**Proteome of human pelvic bone marrow (1 to 498 of 5482)**

Bone marrow was collected at autopsy from human pelvic bone, a major adult site of blood cell production, to compare with marrow from the skull.

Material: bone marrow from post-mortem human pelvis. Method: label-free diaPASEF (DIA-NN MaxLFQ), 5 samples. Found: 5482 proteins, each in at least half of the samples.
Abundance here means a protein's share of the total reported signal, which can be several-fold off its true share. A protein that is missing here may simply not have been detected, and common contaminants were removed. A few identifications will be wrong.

gene,protein_name,amount (ppm)
H4C1,Histone H4,25000
PRTN3,Myeloblastin,24000
DEFA1/DEFA3,Neutrophil defensin 1,21000
H2BK1/H2BC5/H2BC1,Histone H2B type 2-K1,21000
H2AC21,Histone H2A type 2-B,17000
PRG2,Bone marrow proteoglycan,13000
ELANE,Neutrophil elastase,11000
S100A8,Protein S100-A8,9300
MPO,Myeloperoxidase,9200
H2AC4/H2AC20/H2AC18/…,Histone H2A type 1-B/E,9100
H1-4/H1-3/H1-2,Histone H1.4,8200
CA1,Carbonic anhydrase 1,8100
EPX,Eosinophil peroxidase,8100
H2AZ1/H2AZ2,Histone H2A.Z,7500
HBA1,Hemoglobin subunit alpha,7500
ALB,Albumin,7100
S100A9,Protein S100-A9,7000
UBA52,Ubiquitin-ribosomal protein eL40 fusion protein,6300
CTSG,Cathepsin G,5900
RNASE3,Eosinophil cationic protein,5800
H3-3A,Histone H3.3,5700
ACTB/ACTG1,"Actin, cytoplasmic 1",5100
H1-5,Histone H1.5,4700
FTL,Ferritin light chain,4600
SLC4A1,Band 3 anion transport protein,4100
HBD,Hemoglobin subunit delta,3800
H2BC5,Histone H2B type 1-D,3700
HBB,Hemoglobin subunit beta,3600
LYZ,Lysozyme C,3600
HMGB1,High mobility group protein B1,3500
PKM,Pyruvate kinase PKM,3300
LTF,Lactotransferrin,3300
GAPDH,Glyceraldehyde-3-phosphate dehydrogenase,3200
S100A12,Protein S100-A12,3100
PRDX2,Peroxiredoxin-2,3000
FTH1,Ferritin heavy chain,3000
SERPINA1,Alpha-1-antitrypsin,2800
COL1A2,Collagen alpha-2(I) chain,2800
RPL19,Large ribosomal subunit protein eL19,2800
TKT,Transketolase,2700
CAT,Catalase,2700
RPL15,Large ribosomal subunit protein eL15,2700
HMGB2,High mobility group protein B2,2600
HSP90AB1,Heat shock protein HSP 90-beta,2500
CAMP,Cathelicidin antimicrobial peptide,2500
RPL8,Large ribosomal subunit protein uL2,2500
SNRPGP15/SNRPG,Putative small nuclear ribonucleoprotein G-like protein 15,2500
POTEF/POTEI/POTEJ/…,POTE ankyrin domain family member F,2400
CEACAM6,Cell adhesion molecule CEACAM6,2400
S100A4,Protein S100-A4,2300
VIM,Vimentin,2200
SMCHD1,Structural maintenance of chromosomes flexible hinge domain-containing protein 1,2200
GPI,Glucose-6-phosphate isomerase,2100
HYI,Putative hydroxypyruvate isomerase,2000
RPS13,Small ribosomal subunit protein uS15,2000
RPS4Y1/RPS4X,"Small ribosomal subunit protein eS4, Y isoform 1",2000
RPS23,Small ribosomal subunit protein uS12,2000
HSP90B1,Endoplasmin,1900
COL1A1,Collagen alpha-1(I) chain,1900
RPL6,Large ribosomal subunit protein eL6,1900
S100A6,Protein S100-A6,1800
RAC2/RAC1,Ras-related C3 botulinum toxin substrate 2,1800
HSPA1A/HSPA1B,Heat shock 70 kDa protein 1A,1800
STOM,Stomatin,1700
LDHA,L-lactate dehydrogenase A chain,1700
EEF1G,Elongation factor 1-gamma,1700
RPS15A,Small ribosomal subunit protein uS8,1700
EEF1A1P5,Putative elongation factor 1-alpha-like 3,1700
P4HB,Protein disulfide-isomerase,1700
HBM,Hemoglobin subunit mu,1600
PFN1,Profilin-1,1600
BPI,Bactericidal permeability-increasing protein,1600
SERPINB1,Leukocyte elastase inhibitor,1500
RNF112,RING finger protein 112,1500
H1-0,Histone H1.0,1500
RPL35,Large ribosomal subunit protein uL29,1500
CORO1A,Coronin-1A,1500
COL3A1,Collagen alpha-1(III) chain,1500
ZBTB20,Zinc finger and BTB domain-containing protein 20,1500
ENO1,Alpha-enolase,1400
RPS18,Small ribosomal subunit protein uS13,1400
LCP1,Plastin-2,1400
HNRNPU,Heterogeneous nuclear ribonucleoprotein U,1400
PDIA3,Protein disulfide-isomerase A3,1400
SPINK5,Serine protease inhibitor Kazal-type 5,1300
HNRNPA2B1,Heterogeneous nuclear ribonucleoproteins A2/B1,1300
RPL10,Large ribosomal subunit protein uL16,1300
GCA,Grancalcin,1300
PRDX6,Peroxiredoxin-6,1300
ATP5F1B,"ATP synthase F(1) complex subunit beta, mitochondrial",1300
IGHA1/IGHA2,Immunoglobulin heavy constant alpha 1,1300
ANXA1,Annexin A1,1300
PGD,"6-phosphogluconate dehydrogenase, decarboxylating",1200
HSP90AA1,Heat shock protein HSP 90-alpha,1200
CSTB,Cystatin-B,1200
MX1,Interferon-induced GTP-binding protein Mx1,1200
MYH9,Myosin-9,1200
FTSJ1,tRNA (cytidine(32)/guanosine(34)-2'-O)-methyltransferase,1200
TUBA1A,Tubulin alpha-1A chain,1200
LGALS3,Galectin-3,1200
CLIC1,Chloride intracellular channel protein 1,1200
HSF1,Heat shock factor protein 1,1200
LDHB,L-lactate dehydrogenase B chain,1200
TPM3,Tropomyosin alpha-3 chain,1200
ALYREF,THO complex subunit 4,1100
ACTG2/ACTA1,"Actin, gamma-enteric smooth muscle",1100
TSPO,Translocator protein,1100
APOA1,Apolipoprotein A-I,1100
HSPA8,Heat shock cognate 71 kDa protein,1100
KLHDC8B,Kelch domain-containing protein 8B,1100
RPS25,Small ribosomal subunit protein eS25,1100
ACTBL2,Beta-actin-like protein 2,1100
MNDA,Myeloid cell nuclear differentiation antigen,1100
MSN,Moesin,1000
RPL14,Large ribosomal subunit protein eL14,1000
ATP5F1A,"ATP synthase F(1) complex subunit alpha, mitochondrial",1000
RPL35A,Large ribosomal subunit protein eL33,1000
FABP4,"Fatty acid-binding protein, adipocyte",1000
RAN,GTP-binding nuclear protein Ran,980
H3-7,Histone H3-7,980
PPIB,Peptidyl-prolyl cis-trans isomerase B,980
FGA,Fibrinogen alpha chain,980
GSN,Gelsolin,970
EEF2,Elongation factor 2,970
RPL4,Large ribosomal subunit protein uL4,970
STXBP5,Syntaxin-binding protein 5,960
RPL29,Large ribosomal subunit protein eL29,960
CYC1,"Cytochrome c1, heme protein, mitochondrial",960
TF,Serotransferrin,960
TUBA3E/TUBA1A,Tubulin alpha-3E chain,950
ITGAM,Integrin alpha-M,950
SRSF3,Serine/arginine-rich splicing factor 3,950
TBCK,TBC domain-containing protein kinase-like protein,920
LCN2,Neutrophil gelatinase-associated lipocalin,910
CUL3,Cullin-3,910
SRI,Sorcin,900
RPL18A,Large ribosomal subunit protein eL20,900
CYBA,Cytochrome b-245 light chain,900
RNASE2,Non-secretory ribonuclease,900
ARHGDIB,Rho GDP-dissociation inhibitor 2,880
RPL7,Large ribosomal subunit protein uL30,880
PRPS1,Ribose-phosphate pyrophosphokinase 1,870
RPS9,Small ribosomal subunit protein uS4,870
PSMA1,Proteasome subunit alpha type-1,850
RPL27,Large ribosomal subunit protein eL27,850
GANAB,Neutral alpha-glucosidase AB,850
BLVRB,Flavin reductase (NADPH),850
HSPB1,Heat shock protein beta-1,840
TTR,Transthyretin,840
AZU1,Azurocidin,830
AKR1E2,"1,5-anhydro-D-fructose reductase",830
EIF5A,Eukaryotic translation initiation factor 5A-1,820
TRAP1,"Heat shock protein 75 kDa, mitochondrial",820
VCP,Transitional endoplasmic reticulum ATPase,820
EEA1,Early endosome antigen 1,820
CA2,Carbonic anhydrase 2,810
HP,Haptoglobin,810
HSPE1,"10 kDa heat shock protein, mitochondrial",810
NPM1,Nucleophosmin,810
CALR,Calreticulin,800
HBG2,Hemoglobin subunit gamma-2,800
TLN1,Talin-1,800
UBE2V1/UBE2V2,Ubiquitin-conjugating enzyme E2 variant 1,790
RPS7,Small ribosomal subunit protein eS7,790
FLNA,Filamin-A,790
MRPL38,Large ribosomal subunit protein mL38,790
H2BC17/H2BC20P/H2BC19P/…,Histone H2B type 1-O,790
PPIA,Peptidyl-prolyl cis-trans isomerase A,780
KIDINS220,Kinase D-interacting substrate of 220 kDa,770
RPS10,Small ribosomal subunit protein eS10,770
PABPC1/PABPC3,Polyadenylate-binding protein 1,770
TTN,Titin,770
ANXA3,Annexin A3,760
ACTN1,Alpha-actinin-1,760
RPS11,Small ribosomal subunit protein uS17,750
RPL7A,Large ribosomal subunit protein eL8,750
ANXA6,Annexin A6,740
HMBS,Porphobilinogen deaminase,740
H2AC20/H2AC18,Histone H2A type 2-C,740
SPTA1,"Spectrin alpha chain, erythrocytic 1",740
FGB,Fibrinogen beta chain,740
SPTB,"Spectrin beta chain, erythrocytic",740
ALDOA,Fructose-bisphosphate aldolase A,740
PGLYRP1,Peptidoglycan recognition protein 1,740
HNRNPA1,Heterogeneous nuclear ribonucleoprotein A1,730
NSFL1C,NSFL1 cofactor p47,720
CLC,Galectin-10,720
PSME1,Proteasome activator complex subunit 1,720
ACTA1,"Actin, alpha skeletal muscle",720
CCT8,T-complex protein 1 subunit theta,710
NCL,Nucleolin,690
RPS3A,Small ribosomal subunit protein eS1,690
CFL1,Cofilin-1,690
TUFM,"Elongation factor Tu, mitochondrial",690
RPN1,Dolichyl-diphosphooligosaccharide--protein glycosyltransferase subunit 1,690
HSPD1,"60 kDa heat shock protein, mitochondrial",680
LMNA,Prelamin-A/C,680
CTSC,Dipeptidyl peptidase 1,680
RPL21,Large ribosomal subunit protein eL21,680
TCP1,T-complex protein 1 subunit alpha,670
TALDO1,Transaldolase,660
HNRNPK,Heterogeneous nuclear ribonucleoprotein K,660
ANXA5,Annexin A5,660
AKR1C3,Aldo-keto reductase family 1 member C3,660
ABCB6,ATP-binding cassette sub-family B member 6,650
ACTN4,Alpha-actinin-4,650
HJURP,Holliday junction recognition protein,640
LCMT1,Leucine carboxyl methyltransferase 1,640
DIAPH1,Protein diaphanous homolog 1,630
RABL3,Rab-like protein 3,630
RTF2,Replication termination factor 2,630
AHSP,Alpha-hemoglobin-stabilizing protein,630
RPL10A,Large ribosomal subunit protein uL1,630
RTN3,Reticulon-3,630
ARPC3,Actin-related protein 2/3 complex subunit 3,620
TUBB,Tubulin beta chain,620
SPTBN2,"Spectrin beta chain, non-erythrocytic 2",610
PRDX1,Peroxiredoxin-1,610
AKAP9,A-kinase anchor protein 9,600
SHROOM3,Protein Shroom3,600
MYL6,Myosin light polypeptide 6,600
HSPA5,Endoplasmic reticulum chaperone BiP,600
SNRPB/SNRPN,Small nuclear ribonucleoprotein-associated proteins B and B',590
CYB5R3,NADH-cytochrome b5 reductase 3,590
PDCD10,Programmed cell death protein 10,590
LGALS1,Galectin-1,590
TXNDC5,Thioredoxin domain-containing protein 5,580
CLTC,Clathrin heavy chain 1,570
IDH2,"Isocitrate dehydrogenase [NADP], mitochondrial",570
C3,Complement C3,570
EPHX1,Epoxide hydrolase 1,570
VPS13B,Intermembrane lipid transfer protein VPS13B,570
H1-10,Histone H1.10,570
LAMP2,Lysosome-associated membrane glycoprotein 2,570
ZNF324,Zinc finger protein 324A,560
TJP1,Tight junction protein 1,560
TNNC2,"Troponin C, skeletal muscle",560
S100P,Protein S100-P,560
CPNE3,Copine-3,560
MACROH2A1,Core histone macro-H2A.1,560
DNAJA1,DnaJ homolog subfamily A member 1,560
RPS19,Small ribosomal subunit protein eS19,550
PNP,Purine nucleoside phosphorylase,550
HADHB,"Trifunctional enzyme subunit beta, mitochondrial",550
CS,"Citrate synthase, mitochondrial",550
TXN,Thioredoxin,550
RPL26/RPL26L1,Large ribosomal subunit protein uL24,550
DHX9,ATP-dependent RNA helicase A,550
A2M,Alpha-2-macroglobulin,540
PNRC1,Proline-rich nuclear receptor coactivator 1,540
RPL27A,Large ribosomal subunit protein uL15,540
MYO1E,Unconventional myosin-Ie,540
STEAP3,Metalloreductase STEAP3,540
TPI1,Triosephosphate isomerase,540
DDT,D-dopachrome decarboxylase,530
RPS20,Small ribosomal subunit protein uS10,530
RAP1B/RAP1A,Ras-related protein Rap-1b,530
MTHFD1,"C-1-tetrahydrofolate synthase, cytoplasmic",530
ACP1,Low molecular weight phosphotyrosine protein phosphatase,520
RPL23A,Large ribosomal subunit protein uL23,520
HNRNPC,Heterogeneous nuclear ribonucleoproteins C1/C2,520
RPL24,Large ribosomal subunit protein eL24,520
IGHG1,Immunoglobulin heavy constant gamma 1,520
PGK1,Phosphoglycerate kinase 1,520
FABP5,Fatty acid-binding protein 5,510
IGKV3D-11/IGKV3-11,Immunoglobulin kappa variable 3D-11,510
MMP9,Matrix metalloproteinase-9,510
ANXA2,Annexin A2,510
RPL32,Large ribosomal subunit protein eL32,510
GSTO1,Glutathione S-transferase omega-1,510
SRSF7,Serine/arginine-rich splicing factor 7,510
PSMD7,26S proteasome non-ATPase regulatory subunit 7,500
ANK1,Ankyrin-1,500
ITGB5,Integrin beta-5,500
RPL18,Large ribosomal subunit protein eL18,500
HPRT1,Hypoxanthine-guanine phosphoribosyltransferase,500
ANXA4,Annexin A4,500
CANX,Calnexin,490
DARS1,"Aspartate--tRNA ligase, cytoplasmic",490
RPL13,Large ribosomal subunit protein eL13,490
HPX,Hemopexin,490
TIMM10,Mitochondrial import inner membrane translocase subunit Tim10,490
RHOC/RHOA,Rho-related GTP-binding protein RhoC,490
ACAA2,"3-ketoacyl-CoA thiolase, mitochondrial",490
IQGAP1,Ras GTPase-activating-like protein IQGAP1,490
XRCC5,X-ray repair cross-complementing protein 5,490
SPCS2,Signal peptidase complex subunit 2,490
CALM1/CALM2/CALM3,Calmodulin-1,490
RPS14,Small ribosomal subunit protein uS11,490
CTSD,Cathepsin D,490
FGG,Fibrinogen gamma chain,480
MCM3,DNA replication licensing factor MCM3,480
TPP1,Tripeptidyl-peptidase 1,480
HMGN2,Non-histone chromosomal protein HMG-17,480
PRDX5,"Peroxiredoxin-5, mitochondrial",480
SERPINA3,Alpha-1-antichymotrypsin,480
AOC3,Amine oxidase [copper-containing] 3,480
CCT2,T-complex protein 1 subunit beta,470
UGP2,UTP--glucose-1-phosphate uridylyltransferase,470
PSMA4,Proteasome subunit alpha type-4,470
UBE2O,(E3-independent) E2 ubiquitin-conjugating enzyme,470
HAGH,"Hydroxyacylglutathione hydrolase, mitochondrial",470
HSPA6/HSPA7,Heat shock 70 kDa protein 6,460
RACK1,Small ribosomal subunit protein RACK1,460
TUBAL3/TUBA4A/TUBA8,Tubulin alpha chain-like 3,460
RPS3,Small ribosomal subunit protein uS3,450
RPL3,Large ribosomal subunit protein uL3,450
TMA7,Translation machinery-associated protein 7,450
RPS16,Small ribosomal subunit protein uS9,450
CCT3,T-complex protein 1 subunit gamma,450
THBS1,Thrombospondin-1,450
GPD1,"Glycerol-3-phosphate dehydrogenase [NAD(+)], cytoplasmic",450
POR,NADPH--cytochrome P450 reductase,440
UROD,Uroporphyrinogen decarboxylase,440
FBLL1/FBL,RNA 2'-O-methyltransferase FBLL1,440
VAC14,Protein VAC14 homolog,440
ARPC2,Actin-related protein 2/3 complex subunit 2,440
G6PD,Glucose-6-phosphate 1-dehydrogenase,440
ATP5PO,"ATP synthase peripheral stalk subunit OSCP, mitochondrial",440
CYBB,NADPH oxidase 2,440
RPS5,Small ribosomal subunit protein uS7,440
DDX39A/DDX39B,ATP-dependent RNA helicase DDX39A,430
ORM1,Alpha-1-acid glycoprotein 1,430
MEPE,Matrix extracellular phosphoglycoprotein,430
PCNA,Proliferating cell nuclear antigen,430
TREML1,Trem-like transcript 1 protein,430
ATIC,Bifunctional purine biosynthesis protein ATIC,430
MED23,Mediator of RNA polymerase II transcription subunit 23,430
COTL1,Coactosin-like protein,430
ATP5F1C,"ATP synthase F(1) complex subunit gamma, mitochondrial",430
ATP6V1A,V-type proton ATPase catalytic subunit A,430
HNRNPL,Heterogeneous nuclear ribonucleoprotein L,420
A1BG,Alpha-1B-glycoprotein,420
PRDX3,"Thioredoxin-dependent peroxide reductase, mitochondrial",420
SELENBP1,Methanethiol oxidase,420
UQCRQ,Cytochrome b-c1 complex subunit 8,420
AIMP2,Aminoacyl tRNA synthase complex-interacting multifunctional protein 2,420
FNDC3A,Fibronectin type-III domain-containing protein 3A,420
YWHAZ,14-3-3 protein zeta/delta,420
CAP1,Adenylyl cyclase-associated protein 1,420
NEB,Nebulin,410
PIBF1,Progesterone-induced-blocking factor 1,410
SDF2L1,Stromal cell-derived factor 2-like protein 1,410
PAFAH1B2,Platelet-activating factor acetylhydrolase IB subunit alpha2,410
ANXA11,Annexin A11,410
ARPC5,Actin-related protein 2/3 complex subunit 5,410
MIPEP,Mitochondrial intermediate peptidase,410
TMED9,Transmembrane emp24 domain-containing protein 9,410
RPS8,Small ribosomal subunit protein eS8,400
CCT7,T-complex protein 1 subunit eta,400
SMC1A,Structural maintenance of chromosomes protein 1A,400
RPL17,Large ribosomal subunit protein uL22,400
TUBA4A,Tubulin alpha-4A chain,400
FKBP2,Peptidyl-prolyl cis-trans isomerase FKBP2,400
SPTBN5,"Spectrin beta chain, non-erythrocytic 5",400
MTG1,Mitochondrial ribosome-associated GTPase 1,400
TFRC,Transferrin receptor protein 1,400
MCM2,DNA replication licensing factor MCM2,400
MRPL39,Large ribosomal subunit protein mL39,390
LRG1,Leucine-rich alpha-2-glycoprotein,390
RETN,Resistin,390
ITGB2,Integrin beta-2,390
CCT5,T-complex protein 1 subunit epsilon,390
COX5A,"Cytochrome c oxidase subunit 5A, mitochondrial",390
HADH,"Hydroxyacyl-coenzyme A dehydrogenase, mitochondrial",390
ANP32B,Acidic leucine-rich nuclear phosphoprotein 32 family member B,390
UQCRC1,"Cytochrome b-c1 complex subunit 1, mitochondrial",390
RAB27A,Ras-related protein Rab-27A,390
NUDT21,Cleavage and polyadenylation specificity factor subunit 5,390
PSMB8,Proteasome subunit beta type-8,390
HBG1/HBG2,Hemoglobin subunit gamma-1,390
FEN1,Flap endonuclease 1,390
CYFIP1/CYFIP2,Cytoplasmic FMR1-interacting protein 1,390
SERPING1,Plasma protease C1 inhibitor,380
SLC25A3,Solute carrier family 25 member 3,380
ORM2,Alpha-1-acid glycoprotein 2,380
LMAN1,Protein ERGIC-53,380
PCBP1,Poly(rC)-binding protein 1,380
CREG1,Protein CREG1,380
NME1,Nucleoside diphosphate kinase A,380
CCT6A,T-complex protein 1 subunit zeta,380
IGHM,Immunoglobulin heavy constant mu,380
ACSL6,Long-chain-fatty-acid--CoA ligase 6,380
COX4I1,"Cytochrome c oxidase subunit 4 isoform 1, mitochondrial",380
APOD,Apolipoprotein D,380
TTC13,Tetratricopeptide repeat protein 13,380
PKLR,Pyruvate kinase PKLR,370
RPSA,Small ribosomal subunit protein uS2,370
IFIT3,Interferon-induced protein with tetratricopeptide repeats 3,370
VCL,Vinculin,370
OTUB1,Ubiquitin thioesterase OTUB1,370
SAMHD1,Deoxynucleoside triphosphate triphosphohydrolase SAMHD1,370
VPS13A,Intermembrane lipid transfer protein VPS13A,370
VAT1,Synaptic vesicle membrane protein VAT-1 homolog,370
RPS17,Small ribosomal subunit protein eS17,370
WDR1,WD repeat-containing protein 1,370
FN1,Fibronectin,370
RSU1,Ras suppressor protein 1,360
HNRNPM,Heterogeneous nuclear ribonucleoprotein M,360
PEBP1,Phosphatidylethanolamine-binding protein 1,360
PSMC4,26S proteasome regulatory subunit 6B,360
CA3,Carbonic anhydrase 3,360
RPE,Ribulose-phosphate 3-epimerase,360
ACAT1,"Acetyl-CoA acetyltransferase, mitochondrial",360
FNIP2,Folliculin-interacting protein 2,360
EIF4A1,Eukaryotic initiation factor 4A-I,360
CTCF,Transcriptional repressor CTCF,360
STIP1,Stress-induced-phosphoprotein 1,360
FBN1,Fibrillin-1,360
MCM6,DNA replication licensing factor MCM6,360
NME2P1/NME2,Putative nucleoside diphosphate kinase,360
XRCC6,X-ray repair cross-complementing protein 6,350
PSMB2,Proteasome subunit beta type-2,350
YWHAB,14-3-3 protein beta/alpha,350
ATP5PB,"ATP synthase peripheral stalk subunit b, mitochondrial",350
ERH,Enhancer of rudimentary homolog,350
CCT4,T-complex protein 1 subunit delta,350
TAGLN2,Transgelin-2,350
FCGRT,IgG receptor FcRn large subunit p51,350
DPP7,Dipeptidyl peptidase 2,350
RPL37A,Large ribosomal subunit protein eL43,350
MAP2K3,Dual specificity mitogen-activated protein kinase kinase 3,350
BLVRA,Biliverdin reductase A,350
GATD3,"Glutamine amidotransferase-like class 1 domain-containing protein 3, mitochondrial",350
ACADVL,"Very long-chain specific acyl-CoA dehydrogenase, mitochondrial",350
KIF16B,Kinesin-like protein KIF16B,340
RPS2,Small ribosomal subunit protein uS5,340
SYNPO2,Synaptopodin-2,340
APOB,Apolipoprotein B-100,340
CLTCL1/CLTC,Clathrin heavy chain 2,340
SRP14,Signal recognition particle 14 kDa protein,340
FERMT3,Fermitin family homolog 3,340
LAP3,Cytosol aminopeptidase,340
GLUD1,"Glutamate dehydrogenase 1, mitochondrial",340
PPBP,Platelet basic protein,340
YWHAG,14-3-3 protein gamma,340
SNX3,Sorting nexin-3,340
TNFAIP8,Tumor necrosis factor alpha-induced protein 8,340
ME2,"NAD-dependent malic enzyme, mitochondrial",340
DECR1,"2,4-dienoyl-CoA reductase [(3E)-enoyl-CoA-producing], mitochondrial",340
EIF3A,Eukaryotic translation initiation factor 3 subunit A,330
RPL34,Large ribosomal subunit protein eL34,330
RAB10,Ras-related protein Rab-10,330
USP14,Ubiquitin carboxyl-terminal hydrolase 14,330
LMNB1,Lamin-B1,330
RPL5,Large ribosomal subunit protein uL18,330
PSMA3,Proteasome subunit alpha type-3,330
COL6A3,Collagen alpha-3(VI) chain,330
HPCAL1,Hippocalcin-like protein 1,330
SPTBN1,"Spectrin beta chain, non-erythrocytic 1",330
APEH,Acylamino-acid-releasing enzyme,330
AP2S1,AP-2 complex subunit sigma,330
SFPQ,"Splicing factor, proline- and glutamine-rich",330
VPS35,Vacuolar protein sorting-associated protein 35,330
RAB14,Ras-related protein Rab-14,330
EPRS1,Bifunctional glutamate/proline--tRNA ligase,330
IGHG2,Immunoglobulin heavy constant gamma 2,330
SHMT2,"Serine hydroxymethyltransferase, mitochondrial",330
AHCY,Adenosylhomocysteinase,320
GSPT1/GSPT2,Eukaryotic peptide chain release factor GTP-binding subunit ERF3A,320
RPL30,Large ribosomal subunit protein eL30,320
UQCRC2,"Cytochrome b-c1 complex subunit 2, mitochondrial",320
DDOST,Dolichyl-diphosphooligosaccharide--protein glycosyltransferase 48 kDa subunit,320
TPP2,Tripeptidyl-peptidase 2,320
GLO1,Lactoylglutathione lyase,320
PSAP,Prosaposin,320
MCM5,DNA replication licensing factor MCM5,320
RAB35,Ras-related protein Rab-35,320
STT3A,Dolichyl-diphosphooligosaccharide--protein glycosyltransferase subunit STT3A,320
PDIA4,Protein disulfide-isomerase A4,320
TCEAL9,Transcription elongation factor A protein-like 9,320
DMTN,Dematin,320
RAB11B,Ras-related protein Rab-11B,320
RPS4X,"Small ribosomal subunit protein eS4, X isoform",310
HADHA,"Trifunctional enzyme subunit alpha, mitochondrial",310
VPS4B,Vacuolar protein sorting-associated protein 4B,310
MRPS14,Small ribosomal subunit protein uS14m,310
SRSF4/SRSF6,Serine/arginine-rich splicing factor 4,310
MB,Myoglobin,310
ALOX5AP,Arachidonate 5-lipoxygenase-activating protein,310
SH3BGRL3,SH3 domain-binding glutamic acid-rich-like protein 3,310
MCM4,DNA replication licensing factor MCM4,310
AKR1B1,Aldo-keto reductase family 1 member B1,310
PRKDC,DNA-dependent protein kinase catalytic subunit,310
SYNE1,Nesprin-1,310
NSF,Vesicle-fusing ATPase,310
YWHAE,14-3-3 protein epsilon,310
METTL15,12S rRNA N(4)-cytidine methyltransferase METTL15,310
SPECC1,Cytospin-B,310
SOD1,Superoxide dismutase [Cu-Zn],310
RAB28,Ras-related protein Rab-28,310
PSMB6,Proteasome subunit beta type-6,310
PDIA6,Protein disulfide-isomerase A6,310
PYGL,"Glycogen phosphorylase, liver form",310
PARP8,Protein mono-ADP-ribosyltransferase PARP8,310
LMNB2,Lamin-B2,310
CTSB,Cathepsin B,310
GRN,Progranulin,310

Histones and neutrophil granule proteins (myeloblastin, defensins, neutrophil elastase, myeloperoxidase, cathepsin G) dominate, as expected for marrow actively producing granulocytes. Eosinophil peroxidase, eosinophil cationic protein and bone marrow proteoglycan mark eosinophil precursors. Collagen I ranks far lower than in bone-containing samples, consistent with a mostly cellular preparation.